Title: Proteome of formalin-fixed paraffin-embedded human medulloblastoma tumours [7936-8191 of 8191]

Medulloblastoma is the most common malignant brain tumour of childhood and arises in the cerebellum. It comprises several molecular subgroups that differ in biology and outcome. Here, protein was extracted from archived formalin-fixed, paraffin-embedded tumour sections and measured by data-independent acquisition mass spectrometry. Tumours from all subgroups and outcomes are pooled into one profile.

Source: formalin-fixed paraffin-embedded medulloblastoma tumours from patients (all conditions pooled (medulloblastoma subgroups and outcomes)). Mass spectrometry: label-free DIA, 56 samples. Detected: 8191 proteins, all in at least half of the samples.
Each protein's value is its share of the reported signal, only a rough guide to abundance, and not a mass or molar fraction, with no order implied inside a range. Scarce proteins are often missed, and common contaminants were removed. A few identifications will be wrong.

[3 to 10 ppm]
Symbol,Description
AFF1,AF4/FMR2 family member 1
DUSP11,RNA/RNP complex-1-interacting phosphatase
ESCO2,N-acetyltransferase ESCO2
HDX,Highly divergent homeobox
ITFG2,KICSTOR complex protein ITFG2
ORC1,Origin recognition complex subunit 1
S100PBP,S100P-binding protein
SOX11,Transcription factor SOX-11
TTC3,E3 ubiquitin-protein ligase TTC3
VGF,Neurosecretory protein VGF
ZNF213,Zinc finger protein 213

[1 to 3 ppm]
Symbol,Description
ACAP3,"Arf-GAP with coiled-coil, ANK repeat and PH domain-containing protein 3"
ADAP1,Arf-GAP with dual PH domain-containing protein 1
ADCY2,Adenylate cyclase type 2
ADCY3,Adenylate cyclase type 3
ADCY9,Adenylate cyclase type 9
AKTIP,AKT-interacting protein
ALKBH2,DNA oxidative demethylase ALKBH2
ANKRD39,Ankyrin repeat domain-containing protein 39
ANLN,Anillin
AP4B1,AP-4 complex subunit beta-1
AP5B1,AP-5 complex subunit beta-1
APBB2,Amyloid beta precursor protein binding family B member 2
AQP1,Aquaporin-1
ARHGEF10,Rho guanine nucleotide exchange factor 10
ARSG,Arylsulfatase G
ASB1,Ankyrin repeat and SOCS box protein 1
ASH1L,Histone-lysine N-methyltransferase ASH1L
ATF6,Cyclic AMP-dependent transcription factor ATF-6 alpha
ATG101,Autophagy-related protein 101
ATG4C,Cysteine protease ATG4C
ATR,Serine/threonine-protein kinase ATR
B3GALNT2,"UDP-GalNAc:beta-1,3-N-acetylgalactosaminyltransferase 2"
B3GAT1,Galactosylgalactosylxylosylprotein 3-beta-glucuronosyltransferase 1
BET1L,BET1-like protein
BTBD9,BTB/POZ domain-containing protein 9
C1orf216,UPF0500 protein C1orf216
C2CD2,C2 domain-containing protein 2
C3orf38,Uncharacterized protein C3orf38
CDCA7L,Cell division cycle-associated 7-like protein
CDH13,Cadherin-13
CDH18,Cadherin-18
CDK5R1,Cyclin-dependent kinase 5 activator 1
CDK5RAP1,Mitochondrial tRNA methylthiotransferase CDK5RAP1
CENPK,Centromere protein K
CENPP,Centromere protein P
CEP104,Centrosomal protein of 104 kDa
CLMN,Calmin
CSF1R,Macrophage colony-stimulating factor 1 receptor
CTBS,Di-N-acetylchitobiase
CTNNAL1,Alpha-catulin
DAAM2,Disheveled-associated activator of morphogenesis 2
DIXDC1,Dixin
DMAC2,Distal membrane-arm assembly complex protein 2
DOK3,Docking protein 3
DOLPP1,Dolichyldiphosphatase 1
DTX1,E3 ubiquitin-protein ligase DTX1
DTX3L,E3 ubiquitin-protein ligase DTX3L
DUSP14,Dual specificity protein phosphatase 14
EDRF1,Erythroid differentiation-related factor 1
EEF1AKMT4,EEF1A lysine methyltransferase 4
ENPP1,Ectonucleotide pyrophosphatase/phosphodiesterase family member 1
ENTPD6,Ectonucleoside triphosphate diphosphohydrolase 6
ETNK1,Ethanolamine kinase 1
FAM110B,Protein FAM110B
FAM131B,Protein FAM131B
FAM219B,Protein FAM219B
FAM3A,Protein FAM3A
FANCA,Fanconi anemia group A protein
FANCF,Fanconi anemia group F protein
FBXW8,F-box/WD repeat-containing protein 8
FNDC3B,Fibronectin type III domain-containing protein 3B
FYB1,FYN-binding protein 1
GAREM1,GRB2-associated and regulator of MAPK protein 1
GARNL3,GTPase-activating Rap/Ran-GAP domain-like protein 3
GFRA2,GDNF family receptor alpha-2
GLT8D2,Glycosyltransferase 8 domain-containing protein 2
GNPTAB,N-acetylglucosamine-1-phosphotransferase subunits alpha/beta
GPAT4,Glycerol-3-phosphate acyltransferase 4
GPATCH2L,G patch domain-containing protein 2-like
GREB1,Protein GREB1
GXYLT1,Glucoside xylosyltransferase 1
GYG2,Glycogenin-2
GZF1,GDNF-inducible zinc finger protein 1
HAPLN3,Hyaluronan and proteoglycan link protein 3
HIVEP1,Zinc finger protein 40
HTR1A,5-hydroxytryptamine receptor 1A
ICE1,Little elongation complex subunit 1
ICE2,Little elongation complex subunit 2
IFIT3,Interferon-induced protein with tetratricopeptide repeats 3
IFT57,Intraflagellar transport protein 57 homolog
IGHV3-38-3,Probable non-functional immunoglobulin heavy variable 3-38-3
IGHV3-72,Immunoglobulin heavy variable 3-72
IL4I1,L-amino-acid oxidase
IQGAP3,Ras GTPase-activating-like protein IQGAP3
ITGAL,Integrin alpha-L
ITM2A,Integral membrane protein 2A
KCNQ2,Potassium voltage-gated channel subfamily KQT member 2
KIF23,Kinesin-like protein KIF23
KLF13,Krueppel-like factor 13
KLHL20,Kelch-like protein 20
LCAT,Phosphatidylcholine-sterol acyltransferase
LOXL2,Lysyl oxidase homolog 2
LRRC24,Leucine-rich repeat-containing protein 24
LRRC75A,Leucine-rich repeat-containing protein 75A
LRRC8D,Volume-regulated anion channel subunit LRRC8D
LY6G6F,Lymphocyte antigen 6 complex locus protein G6f
MAP3K6,Mitogen-activated protein kinase kinase kinase 6
MAP6D1,MAP6 domain-containing protein 1
MAPKAPK5,MAP kinase-activated protein kinase 5
MAST2,Microtubule-associated serine/threonine-protein kinase 2
MERTK,Tyrosine-protein kinase Mer
MFSD1,Lysosomal dipeptide transporter MFSD1
MID1IP1,Mid1-interacting protein 1
MIGA1,Mitoguardin 1
MOSPD3,Motile sperm domain-containing protein 3
MPIG6B,Megakaryocyte and platelet inhibitory receptor G6b
MTERF3,"Transcription termination factor 3, mitochondrial"
MTFP1,Mitochondrial fission process protein 1
MTMR10,Myotubularin-related protein 10
MUS81,Structure-specific endonuclease subunit MUS81
MYORG,Myogenesis-regulating glycosidase
NAA80,N-alpha-acetyltransferase 80
NEDD4,E3 ubiquitin-protein ligase NEDD4
NGEF,Ephexin-1
NR3C1,Glucocorticoid receptor
OSBPL6,Oxysterol-binding protein-related protein 6
P2RX7,P2X purinoceptor 7
PARP9,Protein mono-ADP-ribosyltransferase PARP9
PCDH7,Protocadherin-7
PEX13,Peroxisomal membrane protein PEX13
PHLDA1,Pleckstrin homology-like domain family A member 1
PHLDA3,Pleckstrin homology-like domain family A member 3
PKD2,Polycystin-2
PKP2,Plakophilin-2
PLCB2,"1-phosphatidylinositol 4,5-bisphosphate phosphodiesterase beta-2"
PLEKHA3,Pleckstrin homology domain-containing family A member 3
PLEKHA4,Pleckstrin homology domain-containing family A member 4
PLEKHG4,Puratrophin-1
PMM1,Phosphomannomutase 1
POC5,Centrosomal protein POC5
PPFIBP2,Liprin-beta-2
PPP1R26,Protein phosphatase 1 regulatory subunit 26
PROSER1,Proline and serine-rich protein 1
PSRC1,Proline/serine-rich coiled-coil protein 1
PTN,Pleiotrophin
PTPMT1,Phosphatidylglycerophosphatase and protein-tyrosine phosphatase 1
PTPN21,Tyrosine-protein phosphatase non-receptor type 21
RAB29,Ras-related protein Rab-7L1
RAB33A,Ras-related protein Rab-33A
RAPGEF6,Rap guanine nucleotide exchange factor 6
RAPGEFL1,Rap guanine nucleotide exchange factor-like 1
RBM41,RNA-binding protein 41
RCBTB2,RCC1 and BTB domain-containing protein 2
RIT1,GTP-binding protein Rit1
RMDN2,Regulator of microtubule dynamics protein 2
RMI1,RecQ-mediated genome instability protein 1
RNASE6,Ribonuclease K6
RND2,Rho-related GTP-binding protein RhoN
RPAP2,Putative RNA polymerase II subunit B1 CTD phosphatase RPAP2
RUSC2,AP-4 complex accessory subunit RUSC2
SEC61G,Protein transport protein Sec61 subunit gamma
SESN1,Sestrin-1
SETBP1,SET-binding protein
SETD5,Histone-lysine N-methyltransferase SETD5
SGCB,Beta-sarcoglycan
SGSM3,Small G protein signaling modulator 3
SH3BP5L,SH3 domain-binding protein 5-like
SHROOM3,Protein Shroom3
SIGLEC1,Sialoadhesin
SLC25A27,Mitochondrial uncoupling protein 4
SLC35C2,Solute carrier family 35 member C2
SMYD4,Protein-lysine N-methyltransferase SMYD4
SNX32,Sorting nexin-32
SPATA2L,Spermatogenesis-associated protein 2-like protein
SSBP4,Single-stranded DNA-binding protein 4
SSTR2,Somatostatin receptor type 2
STX11,Syntaxin-11
SVOP,Synaptic vesicle 2-related protein
TBC1D20,TBC1 domain family member 20
TBCCD1,TBCC domain-containing protein 1
TCHP,Trichoplein keratin filament-binding protein
TDRD7,Tudor domain-containing protein 7
TERF1,Telomeric repeat-binding factor 1
TESK1,Dual specificity testis-specific protein kinase 1
TGFB2,Transforming growth factor beta-2 proprotein
TGFBR1,TGF-beta receptor type-1
TIGD1,Tigger transposable element-derived protein 1
TIGD5,Tigger transposable element-derived protein 5
TIPIN,TIMELESS-interacting protein
TMEM145,Transmembrane protein 145
TMEM59,Transmembrane protein 59
TNIP1,TNFAIP3-interacting protein 1
TNKS,Poly [ADP-ribose] polymerase tankyrase-1
TOPORS,E3 ubiquitin-protein ligase Topors
TRAF3IP1,TRAF3-interacting protein 1
TRAF7,E3 ubiquitin-protein ligase TRAF7
TRAK1,Trafficking kinesin-binding protein 1
TRIM11,E3 ubiquitin-protein ligase TRIM11
TRIT1,tRNA dimethylallyltransferase
TRMT61B,"tRNA (adenine(58)-N(1))-methyltransferase, mitochondrial"
TSHZ3,Teashirt homolog 3
TSKU,Tsukushi
TSNARE1,t-SNARE domain-containing protein 1
TTC14,Tetratricopeptide repeat protein 14
TTC33,Tetratricopeptide repeat protein 33
UBE3D,E3 ubiquitin-protein ligase E3D
UBL3,Ubiquitin-like protein 3
UFSP1,Ufm1-specific protease 1
UGCG,Ceramide glucosyltransferase
UGGT2,UDP-glucose:glycoprotein glucosyltransferase 2
ULK2,Serine/threonine-protein kinase ULK2
VCPKMT,Protein N-lysine methyltransferase METTL21D
VPS13B,Intermembrane lipid transfer protein VPS13B
WSCD1,Sialate:O-sulfotransferase 1
ZBED3,Zinc finger BED domain-containing protein 3
ZBTB47,Zinc finger and BTB domain-containing protein 47
ZBTB9,Zinc finger and BTB domain-containing protein 9
ZC3H3,Zinc finger CCCH domain-containing protein 3
ZCCHC24,Zinc finger CCHC domain-containing protein 24
ZDHHC8,Palmitoyltransferase ZDHHC8
ZFAND6,AN1-type zinc finger protein 6
ZFP14,Zinc finger protein 14 homolog
ZNF101,Zinc finger protein 101
ZNF121,Zinc finger protein 121
ZNF160,Zinc finger protein 160
ZNF197,Zinc finger protein 197
ZNF264,Zinc finger protein 264
ZNF276,Zinc finger protein 276
ZNF281,Zinc finger protein 281
ZNF324,Zinc finger protein 324A
ZNF337,Zinc finger protein 337
ZNF419,Zinc finger protein 419
ZNF436,Zinc finger protein 436
ZNF483,Zinc finger protein 483
ZNF507,Zinc finger protein 507
ZNF521,Zinc finger protein 521
ZNF566,Zinc finger protein 566
ZNF597,Zinc finger protein 597
ZNF606,Zinc finger protein 606
ZNF625,Zinc finger protein 625
ZNF628,Zinc finger protein 628
ZNF639,Zinc finger protein 639
ZNF649,Zinc finger protein 649
ZNF653,Zinc finger protein 653
ZNF670,Zinc finger protein 670
ZNF689,Zinc finger protein 689
ZNF71,Endothelial zinc finger protein induced by tumor necrosis factor alpha
ZNF784,Zinc finger protein 784
ZNF805,Zinc finger protein 805
ZNF835,Zinc finger protein 835
ZNF852,Zinc finger protein 852
ZNHIT6,Box C/D snoRNA protein 1

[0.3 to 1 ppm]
Gene,Description
CCDC28A,Coiled-coil domain-containing protein 28A
OPA3,Optic atrophy 3 protein
SPATA2,Spermatogenesis-associated protein 2